Title: Proteome of early-passage human dental pulp stem cells from slow-aging lines (1 to 395 of 4352)

Dental pulp stem cells are mesenchymal stem cells that grow out of the pulp of extracted human teeth, here mostly third molars, and are expanded in DMEM with fetal bovine serum. With repeated passaging, lines from different donors reach replicative senescence at different rates. This sample covers early-passage (passage 3) cells from lines classed as slow-aging, meaning they enter senescence later than other lines.

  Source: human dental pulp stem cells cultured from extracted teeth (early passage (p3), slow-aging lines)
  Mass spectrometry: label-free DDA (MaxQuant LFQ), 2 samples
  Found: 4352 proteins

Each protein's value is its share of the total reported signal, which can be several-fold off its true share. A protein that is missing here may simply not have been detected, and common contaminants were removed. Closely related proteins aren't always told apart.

1. VIM – Vimentin [13%]
2. ANXA2/ANXA2P2 – Annexin A2 [2.5%]
3. FLNA – Filamin-A [2.3%]
4. ACTB – Actin, cytoplasmic 1 [2.3%]
5. AHNAK – Neuroblast differentiation-associated protein AHNAK [2.2%]
6. GAPDH – Glyceraldehyde-3-phosphate dehydrogenase [2.1%]
7. ACTA2 – Actin, aortic smooth muscle [2%]
8. PKM – Pyruvate kinase PKM [1.9%]
9. TUBA1B – Tubulin alpha-1B chain [1.6%]
10. MYH9 – Myosin-9 [1.4%]
11. EEF1A1/EEF1A1P5 – Elongation factor 1-alpha 1 [1.3%]
12. LGALS1 – Galectin-1 [1.2%]
13. TUBB4B – Tubulin beta-4B chain [1.2%]
14. LMNA – Prelamin-A/C [0.93%]
15. CFL1 – Cofilin-1 [0.91%]
16. ANXA5 – Annexin A5 [0.87%]
17. ENO1 – Alpha-enolase [0.86%]
18. ACTN4 – Alpha-actinin-4 [0.74%]
19. PLEC – Plectin [0.72%]
20. H2AC14/H2AC12/H2AJ/… – Histone H2A type 1-J [0.69%]
21. ANXA1 – Annexin A1 [0.66%]
22. HSPA8 – Heat shock cognate 71 kDa protein [0.58%]
23. HSP90AB1 – Heat shock protein HSP 90-beta [0.57%]
24. TPI1 – Triosephosphate isomerase [0.56%]
25. FN1 – Fibronectin [0.56%]
26. HSPA5 – Endoplasmic reticulum chaperone BiP [0.52%]
27. PFN1 – Profilin-1 [0.51%]
28. ALDOA – Fructose-bisphosphate aldolase A [0.48%]
29. TUBB – Tubulin beta chain [0.47%]
30. LDHA – L-lactate dehydrogenase A chain [0.47%]
31. TLN1 – Talin-1 [0.45%]
32. PRDX1 – Peroxiredoxin-1 [0.44%]
33. CLTC – Clathrin heavy chain 1 [0.43%]
34. HSP90B1 – Endoplasmin [0.42%]
35. ANXA6 – Annexin A6 [0.41%]
36. PDIA3 – Protein disulfide-isomerase A3 [0.38%]
37. EEF2 – Elongation factor 2 [0.37%]
38. P4HB – Protein disulfide-isomerase [0.36%]
39. SERPINH1 – Serpin H1 [0.35%]
40. H4C1 – Histone H4 [0.35%]
41. PPIA – Peptidyl-prolyl cis-trans isomerase A [0.34%]
42. CALD1 – Caldesmon 1 [0.33%]
43. ACTN1 – Alpha-actinin-1 [0.33%]
44. YWHAE – 14-3-3 protein epsilon [0.32%]
45. YWHAZ – 14-3-3 protein zeta/delta [0.32%]
46. CALM2 – Calmodulin [0.3%]
47. CLIC1 – Chloride intracellular channel protein 1 [0.3%]
48. CALR – Calreticulin [0.29%]
49. VCL – Vinculin [0.29%]
50. NES – Nestin [0.29%]
51. CALU – Calumenin [0.28%]
52. TPM1 – Tropomyosin 1 [0.28%]
53. WDR1 – WD repeat-containing protein 1 [0.27%]
54. VCP – Transitional endoplasmic reticulum ATPase [0.27%]
55. TAGLN – Transgelin [0.27%]
56. TPM4 – Tropomyosin alpha-4 chain [0.26%]
57. MYL6 – Myosin light polypeptide 6 [0.26%]
58. HNRNPK – Heterogeneous nuclear ribonucleoprotein K [0.25%]
59. RPLP2 – Large ribosomal subunit protein P2 [0.24%]
60. FLNB – Filamin-B [0.23%]
61. DYNC1H1 – Cytoplasmic dynein 1 heavy chain 1 [0.23%]
62. HSP90AA1 – Heat shock protein HSP 90-alpha [0.23%]
63. UBA1 – Ubiquitin-like modifier-activating enzyme 1 [0.23%]
64. MAP1B – Microtubule-associated protein 1B [0.23%]
65. IQGAP1 – Ras GTPase-activating-like protein IQGAP1 [0.23%]
66. GSN – Gelsolin [0.22%]
67. RPSA – Small ribosomal subunit protein uS2 [0.22%]
68. H2BC5/H2BC14/H2BC15/… – Histone H2B type 1-D [0.22%]
69. FSCN1 – Fascin [0.22%]
70. COL6A3 – Collagen alpha-3(VI) chain [0.21%]
71. ATP5F1A – ATP synthase F(1) complex subunit alpha, mitochondrial [0.21%]
72. TKT – Transketolase [0.21%]
73. S100A6 – Protein S100-A6 [0.21%]
74. MSN – Moesin [0.21%]
75. G6PD – Glucose-6-phosphate 1-dehydrogenase [0.21%]
76. COL1A1 – Collagen alpha-1(I) chain [0.2%]
77. PGK1 – Phosphoglycerate kinase 1 [0.2%]
78. PGAM1 – Phosphoglycerate mutase 1 [0.2%]
79. PEBP1 – Phosphatidylethanolamine-binding protein 1 [0.2%]
80. RACK1 – Small ribosomal subunit protein RACK1 [0.19%]
81. GDI2 – Rab GDP dissociation inhibitor beta [0.19%]
82. CAP1 – Adenylyl cyclase-associated protein 1 [0.18%]
83. MDH2 – Malate dehydrogenase, mitochondrial [0.18%]
84. SOD1 – Superoxide dismutase [Cu-Zn] [0.18%]
85. GANAB – Neutral alpha-glucosidase AB [0.18%]
86. SPTAN1 – Spectrin alpha chain, non-erythrocytic 1 [0.17%]
87. ATP5F1B – ATP synthase F(1) complex subunit beta, mitochondrial [0.17%]
88. TAGLN2 – Transgelin-2 [0.17%]
89. MVP – Major vault protein [0.16%]
90. PLIN3 – Perilipin-3 [0.16%]
91. PRDX6 – Peroxiredoxin-6 [0.16%]
92. ZYX – Zyxin [0.15%]
93. HSPD1 – 60 kDa heat shock protein, mitochondrial [0.15%]
94. HSPB1 – Heat shock protein beta-1 [0.15%]
95. ARHGDIA – Rho GDP-dissociation inhibitor 1 [0.15%]
96. GSTP1 – Glutathione S-transferase P [0.15%]
97. EEF1G – Elongation factor 1-gamma [0.15%]
98. HNRNPA2B1 – Heterogeneous nuclear ribonucleoproteins A2/B1 [0.14%]
99. RRBP1 – Ribosome-binding protein 1 [0.14%]
100. CSRP1 – Cysteine and glycine-rich protein 1 [0.14%]
101. COL1A2 – Collagen alpha-2(I) chain [0.13%]
102. RCN1 – Reticulocalbin-1 [0.13%]
103. PDIA6 – Protein disulfide-isomerase A6 [0.13%]
104. POTEE – POTE ankyrin domain family member E [0.13%]
105. MAP4 – Microtubule-associated protein 4 [0.13%]
106. EEF1D – Elongation factor 1-delta [0.13%]
107. NME2 – Nucleoside diphosphate kinase B [0.13%]
108. FASN – Fatty acid synthase [0.12%]
109. RNH1 – Ribonuclease inhibitor [0.12%]
110. SPTBN1 – Spectrin beta chain, non-erythrocytic 1 [0.12%]
111. RAN – GTP-binding nuclear protein Ran [0.12%]
112. TMSB10 – Thymosin beta-10 [0.12%]
113. MYL12B/MYL12A – Myosin regulatory light chain 12B [0.12%]
114. TMSB4X – Thymosin beta-4 [0.12%]
115. SND1 – Staphylococcal nuclease domain-containing protein 1 [0.12%]
116. PPIB – Peptidyl-prolyl cis-trans isomerase B [0.12%]
117. KPNB1 – Importin subunit beta-1 [0.12%]
118. EIF4A1 – Eukaryotic initiation factor 4A-I [0.11%]
119. YWHAQ – 14-3-3 protein theta [0.11%]
120. DPYSL2 – Dihydropyrimidinase-related protein 2 [0.11%]
121. LIMA1 – LIM domain and actin-binding protein 1 [0.1%]
122. HSPA1B/HSPA1A – Heat shock 70 kDa protein 1B [0.1%]
123. H1-2 – Histone H1.2 [0.1%]
124. GPI – Glucose-6-phosphate isomerase [0.1%]
125. LDHB – L-lactate dehydrogenase B chain [0.1%]
126. SEPTIN2 – Septin-2 [0.1%]
127. ACTR3 – Actin-related protein 3 [0.1%]
128. RCN3 – Reticulocalbin-3 [0.1%]
129. NT5E – 5'-nucleotidase [0.1%]
130. MARCKS – Myristoylated alanine-rich C-kinase substrate [0.1%]
131. PALLD – Palladin [0.099%]
132. RPLP0/RPLP0P6 – Large ribosomal subunit protein uL10 [0.097%]
133. NCL – Nucleolin [0.097%]
134. TXN – Thioredoxin [0.095%]
135. CAVIN1 – Caveolae-associated protein 1 [0.094%]
136. RPS3 – Small ribosomal subunit protein uS3 [0.094%]
137. PDLIM1 – PDZ and LIM domain protein 1 [0.093%]
138. YWHAB – 14-3-3 protein beta/alpha [0.093%]
139. MAP1A – Microtubule-associated protein 1A [0.091%]
140. UCHL1 – Ubiquitin carboxyl-terminal hydrolase isozyme L1 [0.09%]
141. CNN3 – Calponin-3 [0.09%]
142. TUBA1C – Tubulin alpha-1C chain [0.09%]
143. PGD – 6-phosphogluconate dehydrogenase, decarboxylating [0.089%]
144. RPS27A – Ubiquitin-ribosomal protein eS31 fusion protein [0.089%]
145. PLS3 – Plastin-3 [0.088%]
146. RPS7 – Small ribosomal subunit protein eS7 [0.087%]
147. CLIC4 – Chloride intracellular channel protein 4 [0.087%]
148. ACLY – ATP-citrate synthase [0.086%]
149. HNRNPA1/HNRNPA1L2 – Heterogeneous nuclear ribonucleoprotein A1 [0.085%]
150. HSPA9 – Stress-70 protein, mitochondrial [0.085%]
151. CAPZA1 – F-actin-capping protein subunit alpha-1 [0.085%]
152. THBS1 – Thrombospondin-1 [0.085%]
153. TUBB6 – Tubulin beta-6 chain [0.085%]
154. SEPTIN9 – Septin-9 [0.085%]
155. CKAP4 – Cytoskeleton-associated protein 4 [0.085%]
156. TNC – Tenascin [0.085%]
157. NQO1 – NAD(P)H dehydrogenase [quinone] 1 [0.084%]
158. DPYSL3 – Dihydropyrimidinase-related protein 3 [0.084%]
159. PARK7 – Parkinson disease protein 7 [0.083%]
160. RPLP1 – Large ribosomal subunit protein P1 [0.083%]
161. CCT8 – T-complex protein 1 subunit theta [0.082%]
162. TXNDC5 – Thioredoxin domain-containing protein 5 [0.082%]
163. CCT2 – T-complex protein 1 subunit beta [0.081%]
164. H1-5 – Histone H1.5 [0.081%]
165. STMN1 – Stathmin [0.08%]
166. HNRNPU – Heterogeneous nuclear ribonucleoprotein U [0.08%]
167. RPL7A – Large ribosomal subunit protein eL8 [0.08%]
168. MYO1C – Unconventional myosin-Ic [0.08%]
169. DBN1 – Drebrin [0.079%]
170. RPL4 – Large ribosomal subunit protein uL4 [0.079%]
171. EEF1B2 – Elongation factor 1-beta [0.078%]
172. ATIC – Bifunctional purine biosynthesis protein ATIC [0.078%]
173. CAPN2 – Calpain-2 catalytic subunit [0.076%]
174. TXNRD1 – Thioredoxin reductase 1, cytoplasmic [0.075%]
175. GARS1 – Glycine--tRNA ligase [0.074%]
176. EIF5A/EIF5AL1 – Eukaryotic translation initiation factor 5A-1 [0.073%]
177. CCT3 – T-complex protein 1 subunit gamma [0.072%]
178. NPM1 – Nucleophosmin [0.072%]
179. EHD2 – EH domain-containing protein 2 [0.071%]
180. PTBP1 – Polypyrimidine tract-binding protein 1 [0.071%]
181. HSPA4 – Heat shock 70 kDa protein 4 [0.07%]
182. XRCC6 – X-ray repair cross-complementing protein 6 [0.07%]
183. SYNCRIP – Heterogeneous nuclear ribonucleoprotein Q [0.07%]
184. RPS2 – Small ribosomal subunit protein uS5 [0.07%]
185. PDCD6IP – Programmed cell death 6-interacting protein [0.069%]
186. FHL2 – Four and a half LIM domains protein 2 [0.069%]
187. CTTN – Src substrate cortactin [0.069%]
188. NOP56 – Nucleolar protein 56 [0.068%]
189. CORO1C – Coronin-1C [0.068%]
190. MDH1 – Malate dehydrogenase, cytoplasmic [0.068%]
191. PRKCSH – Glucosidase 2 subunit beta [0.068%]
192. CD44 – CD44 antigen [0.068%]
193. FHL1 – Four and a half LIM domains protein 1 [0.067%]
194. SEPTIN7 – Septin-7 [0.067%]
195. HNRNPH1 – Heterogeneous nuclear ribonucleoprotein H [0.067%]
196. HDLBP – Vigilin [0.066%]
197. EHD1 – EH domain-containing protein 1 [0.066%]
198. PDIA4 – Protein disulfide-isomerase A4 [0.066%]
199. TALDO1 – Transaldolase [0.065%]
200. RPL12 – Large ribosomal subunit protein uL11 [0.065%]
201. CBR1 – Carbonyl reductase [NADPH] 1 [0.065%]
202. PCBP1 – Poly(rC)-binding protein 1 [0.065%]
203. PSME1 – Proteasome activator complex subunit 1 [0.064%]
204. HSPA6 – Heat shock 70 kDa protein 6 [0.064%]
205. UGDH – UDP-glucose 6-dehydrogenase [0.064%]
206. XRCC5 – X-ray repair cross-complementing protein 5 [0.063%]
207. AKR1B1 – Aldo-keto reductase family 1 member B1 [0.063%]
208. AP2B1 – AP-2 complex subunit beta [0.063%]
209. ARF4 – ADP-ribosylation factor 4 [0.062%]
210. HMGB1 – High mobility group protein B1 [0.062%]
211. LMO7 – LIM domain only protein 7 [0.062%]
212. CCT5 – T-complex protein 1 subunit epsilon [0.062%]
213. PRDX2 – Peroxiredoxin-2 [0.062%]
214. STIP1 – Stress-induced-phosphoprotein 1 [0.062%]
215. PRDX3 – Thioredoxin-dependent peroxide reductase, mitochondrial [0.061%]
216. ARPC1B – Actin-related protein 2/3 complex subunit 1B [0.061%]
217. CTSB – Cathepsin B [0.061%]
218. TCP1 – T-complex protein 1 subunit alpha [0.06%]
219. RTN4 – Reticulon [0.06%]
220. RPS8 – Small ribosomal subunit protein eS8 [0.059%]
221. TUBB3 – Tubulin beta-3 chain [0.059%]
222. CCT4 – T-complex protein 1 subunit delta [0.059%]
223. COPA – Coatomer subunit alpha [0.059%]
224. COL6A1 – Collagen alpha-1(VI) chain [0.059%]
225. COTL1 – Coactosin-like protein [0.059%]
226. RPL6 – Large ribosomal subunit protein eL6 [0.058%]
227. KIF5B – Kinesin-1 heavy chain [0.058%]
228. DCTN2 – Dynactin subunit 2 [0.058%]
229. ESD – S-formylglutathione hydrolase [0.057%]
230. EPRS1 – Bifunctional glutamate/proline--tRNA ligase [0.057%]
231. PEA15 – Astrocytic phosphoprotein PEA-15 [0.056%]
232. RPS12 – Small ribosomal subunit protein eS12 [0.056%]
233. CCT6A – T-complex protein 1 subunit zeta [0.056%]
234. PRDX4 – Peroxiredoxin-4 [0.056%]
235. PDLIM5 – PDZ and LIM domain protein 5 [0.055%]
236. DSTN – Destrin [0.055%]
237. PABPC1/PABPC3 – Polyadenylate-binding protein 1 [0.054%]
238. CAST – Calpastatin [0.054%]
239. SH3BGRL3 – SH3 domain-binding glutamic acid-rich-like protein 3 [0.053%]
240. ANXA11 – Annexin A11 [0.053%]
241. H3-3A/H3-4 – Histone H3.3 [0.053%]
242. GLUD1/GLUD2 – Glutamate dehydrogenase 1, mitochondrial [0.052%]
243. SFPQ – Splicing factor, proline- and glutamine-rich [0.052%]
244. NAP1L1 – Nucleosome assembly protein 1-like 1 [0.052%]
245. IPO5 – Importin-5 [0.051%]
246. SEPTIN11 – Septin-11 [0.051%]
247. DHX9 – ATP-dependent RNA helicase A [0.051%]
248. RPS28 – Small ribosomal subunit protein eS28 [0.051%]
249. MYOF – Myoferlin [0.051%]
250. HYOU1 – Hypoxia up-regulated protein 1 [0.05%]
251. YBX1 – Y-box-binding protein 1 [0.05%]
252. ACTR1A – Alpha-centractin [0.05%]
253. ADH5 – Alcohol dehydrogenase class-3 [0.05%]
254. STAT1 – Signal transducer and activator of transcription 1-alpha/beta [0.05%]
255. PPA1 – Inorganic pyrophosphatase [0.05%]
256. PPP1CA – Serine/threonine-protein phosphatase PP1-alpha catalytic subunit [0.05%]
257. COPB2 – Coatomer subunit beta' [0.049%]
258. NPEPPS – Puromycin-sensitive aminopeptidase [0.049%]
259. PDLIM7 – PDZ and LIM domain protein 7 [0.049%]
260. ITGB1 – Integrin beta-1 [0.049%]
261. PSMD2 – 26S proteasome non-ATPase regulatory subunit 2 [0.049%]
262. S100A11 – Protein S100-A11 [0.048%]
263. PLOD2 – Procollagen-lysine,2-oxoglutarate 5-dioxygenase 2 [0.048%]
264. HSP90AB2P – Putative heat shock protein HSP 90-beta 2 [0.048%]
265. RPS3A – Small ribosomal subunit protein eS1 [0.048%]
266. DDX39B – Spliceosome RNA helicase DDX39B [0.048%]
267. ARPC2 – Actin-related protein 2/3 complex subunit 2 [0.048%]
268. RPL18 – Large ribosomal subunit protein eL18 [0.047%]
269. EIF3B – Eukaryotic translation initiation factor 3 subunit B [0.047%]
270. P4HA2 – Prolyl 4-hydroxylase subunit alpha-2 [0.047%]
271. VAT1 – Synaptic vesicle membrane protein VAT-1 homolog [0.047%]
272. RPL7 – Large ribosomal subunit protein uL30 [0.047%]
273. CAPZB – F-actin-capping protein subunit beta [0.047%]
274. MYLK – Myosin light chain kinase, smooth muscle [0.047%]
275. PPP2R1A – Serine/threonine-protein phosphatase 2A 65 kDa regulatory subunit A alpha isoform [0.047%]
276. HADHA – Trifunctional enzyme subunit alpha, mitochondrial [0.047%]
277. SARS1 – Serine--tRNA ligase, cytoplasmic [0.046%]
278. PAICS – Bifunctional phosphoribosylaminoimidazole carboxylase/phosphoribosylaminoimidazole succinocarboxamide synthetase [0.046%]
279. LASP1 – LIM and SH3 domain protein 1 [0.046%]
280. HNRNPA3 – Heterogeneous nuclear ribonucleoprotein A3 [0.045%]
281. VPS35 – Vacuolar protein sorting-associated protein 35 [0.045%]
282. HNRNPM – Heterogeneous nuclear ribonucleoprotein M [0.044%]
283. C1QBP – Complement component 1 Q subcomponent-binding protein, mitochondrial [0.044%]
284. EIF4G1 – Eukaryotic translation initiation factor 4 gamma 1 [0.044%]
285. PHGDH – D-3-phosphoglycerate dehydrogenase [0.044%]
286. RPL3 – Large ribosomal subunit protein uL3 [0.044%]
287. DDX3X – ATP-dependent RNA helicase DDX3X [0.044%]
288. PALM2AKAP2 – PALM2-AKAP2 fusion protein [0.044%]
289. TPD52L2 – Tumor protein D54 [0.044%]
290. TPM3 – Tropomyosin 3 [0.044%]
291. WARS1 – Tryptophan--tRNA ligase, cytoplasmic [0.043%]
292. DCTN1 – Dynactin subunit 1 [0.043%]
293. PRKDC – DNA-dependent protein kinase catalytic subunit [0.043%]
294. ARHGAP1 – Rho GTPase-activating protein 1 [0.043%]
295. PTMA – Prothymosin alpha [0.042%]
296. HSPE1 – 10 kDa heat shock protein, mitochondrial [0.042%]
297. LGALS3 – Galectin-3 [0.042%]
298. THY1 – Thy-1 membrane glycoprotein [0.042%]
299. SEC31A – Protein transport protein Sec31A [0.042%]
300. RHOC – Rho-related GTP-binding protein RhoC [0.042%]
301. S100A10 – Protein S100-A10 [0.042%]
302. GSTO1 – Glutathione S-transferase omega-1 [0.042%]
303. FAM114A1 – Protein NOXP20 [0.042%]
304. TRIM28 – Transcription intermediary factor 1-beta [0.042%]
305. FKBP10 – Peptidyl-prolyl cis-trans isomerase FKBP10 [0.041%]
306. HSPG2 – Basement membrane-specific heparan sulfate proteoglycan core protein [0.041%]
307. UGGT1 – UDP-glucose:glycoprotein glucosyltransferase 1 [0.041%]
308. CKB – Creatine kinase B-type [0.041%]
309. ARCN1 – Coatomer subunit delta [0.041%]
310. LRP1 – Prolow-density lipoprotein receptor-related protein 1 [0.04%]
311. COL6A2 – Collagen alpha-2(VI) chain [0.04%]
312. MT2A/MT1G – Metallothionein-2 [0.04%]
313. CCT7 – T-complex protein 1 subunit eta [0.04%]
314. RPS4X – Small ribosomal subunit protein eS4, X isoform [0.04%]
315. MTPN – Myotrophin [0.04%]
316. PYGB – Glycogen phosphorylase, brain form [0.04%]
317. COPG1 – Coatomer subunit gamma-1 [0.04%]
318. PSMA7/PSMA8 – Proteasome subunit alpha type-7 [0.04%]
319. UAP1 – UDP-N-acetylhexosamine pyrophosphorylase [0.039%]
320. PSMD11 – 26S proteasome non-ATPase regulatory subunit 11 [0.039%]
321. CAPN1 – Calpain-1 catalytic subunit [0.039%]
322. EIF3A – Eukaryotic translation initiation factor 3 subunit A [0.039%]
323. RPS19 – Small ribosomal subunit protein eS19 [0.039%]
324. CAPNS1 – Calpain small subunit 1 [0.039%]
325. TWF2 – Twinfilin-2 [0.039%]
326. IMPDH2 – Inosine-5'-monophosphate dehydrogenase 2 [0.039%]
327. P4HA1 – Prolyl 4-hydroxylase subunit alpha-1 [0.038%]
328. DDX17 – Probable ATP-dependent RNA helicase DDX17 [0.038%]
329. MAPK1 – Mitogen-activated protein kinase 1 [0.038%]
330. MTHFD1 – C-1-tetrahydrofolate synthase, cytoplasmic [0.038%]
331. RANBP1 – Ran-specific GTPase-activating protein [0.038%]
332. RPS9 – Small ribosomal subunit protein uS4 [0.038%]
333. ACTR2 – Actin-related protein 2 [0.038%]
334. IARS1 – Isoleucine--tRNA ligase, cytoplasmic [0.038%]
335. EEA1 – Early endosome antigen 1 [0.038%]
336. RAD23B – UV excision repair protein RAD23 homolog B [0.037%]
337. RPN1 – Dolichyl-diphosphooligosaccharide--protein glycosyltransferase subunit 1 [0.037%]
338. TUFM – Elongation factor Tu, mitochondrial [0.037%]
339. NIBAN2 – Protein Niban 2 [0.037%]
340. PRKAR1A – cAMP-dependent protein kinase type I-alpha regulatory subunit [0.037%]
341. MIF – Macrophage migration inhibitory factor [0.037%]
342. SEC13 – Protein SEC13 homolog [0.037%]
343. GOT1 – Aspartate aminotransferase, cytoplasmic [0.036%]
344. CAPZA2 – F-actin-capping protein subunit alpha-2 [0.036%]
345. PCBP2 – Poly(rC)-binding protein 2 [0.036%]
346. GOT2 – Aspartate aminotransferase, mitochondrial [0.036%]
347. PRMT1 – Protein arginine N-methyltransferase 1 [0.036%]
348. TWF1 – Twinfilin-1 [0.036%]
349. CDV3 – Protein CDV3 homolog [0.036%]
350. HNRNPC – Heterogeneous nuclear ribonucleoprotein C [0.036%]
351. PRDX5 – Peroxiredoxin-5, mitochondrial [0.036%]
352. RPS16 – Small ribosomal subunit protein uS9 [0.036%]
353. MYO1B – Unconventional myosin-Ib [0.036%]
354. SEC23A – Protein transport protein Sec23A [0.036%]
355. USP5 – Ubiquitin carboxyl-terminal hydrolase 5 [0.036%]
356. CNN2 – Calponin-2 [0.035%]
357. GCLM – Glutamate--cysteine ligase regulatory subunit [0.035%]
358. RPL30 – Large ribosomal subunit protein eL30 [0.035%]
359. GFPT1 – Glutamine--fructose-6-phosphate aminotransferase [isomerizing] 1 [0.035%]
360. AARS1 – Alanine--tRNA ligase, cytoplasmic [0.035%]
361. RPL5 – Large ribosomal subunit protein uL18 [0.035%]
362. YWHAG – 14-3-3 protein gamma [0.035%]
363. EIF2S1 – Eukaryotic translation initiation factor 2 subunit 1 [0.035%]
364. MYL9 – Myosin regulatory light polypeptide 9 [0.035%]
365. SRM – Spermidine synthase [0.035%]
366. HSPA2 – Heat shock-related 70 kDa protein 2 [0.035%]
367. PA2G4 – Proliferation-associated protein 2G4 [0.034%]
368. PCNA – Proliferating cell nuclear antigen [0.034%]
369. RELA – Transcription factor p65 [0.034%]
370. DAB2 – Disabled homolog 2 [0.034%]
371. LAP3 – Cytosol aminopeptidase [0.034%]
372. HEXB – Beta-hexosaminidase subunit beta [0.034%]
373. CSPG4 – Chondroitin sulfate proteoglycan 4 [0.034%]
374. CAND1 – Cullin-associated NEDD8-dissociated protein 1 [0.034%]
375. PSMC4 – 26S proteasome regulatory subunit 6B [0.034%]
376. COL12A1 – Collagen alpha-1(XII) chain [0.034%]
377. DARS1 – Aspartate--tRNA ligase, cytoplasmic [0.034%]
378. VDAC1 – Non-selective voltage-gated ion channel VDAC1 [0.034%]
379. RNPEP – Aminopeptidase B [0.034%]
380. HNRNPD – Heterogeneous nuclear ribonucleoprotein D0 [0.034%]
381. SET/SETSIP – Protein SET [0.034%]
382. RUVBL1 – RuvB-like 1 [0.033%]
383. SH3BGRL – Adapter SH3BGRL [0.033%]
384. CRYZ – Quinone oxidoreductase [0.033%]
385. RPS13 – Small ribosomal subunit protein uS15 [0.033%]
386. ARPC4 – Actin-related protein 2/3 complex subunit 4 [0.033%]
387. ASPH – Aspartyl/asparaginyl beta-hydroxylase [0.033%]
388. CANX – Calnexin [0.032%]
389. HNRNPR – Heterogeneous nuclear ribonucleoprotein R [0.032%]
390. EIF2S3/EIF2S3B – Eukaryotic translation initiation factor 2 subunit 3 [0.032%]
391. HK1 – Hexokinase-1 [0.032%]
392. PLOD1 – Procollagen-lysine,2-oxoglutarate 5-dioxygenase 1 [0.032%]
393. CTNNA1 – Catenin alpha-1 [0.032%]
394. BASP1 – Brain acid soluble protein 1 [0.032%]
395. CYB5R3 – NADH-cytochrome b5 reductase 3 [0.032%]

Vimentin, the intermediate filament typical of mesenchymal cells, is by far the most abundant protein, followed by cytoskeletal proteins such as filamin A, actin, AHNAK and non-muscle myosin-9, and by glycolytic enzymes. Alpha-smooth muscle actin (ACTA2) and caldesmon rank high, a contractile, myofibroblast-like feature that is common in cultured mesenchymal cells, and fibronectin and the collagen chaperone serpin H1 reflect active matrix production. The cells come from only two donors, so donor-specific traits may contribute.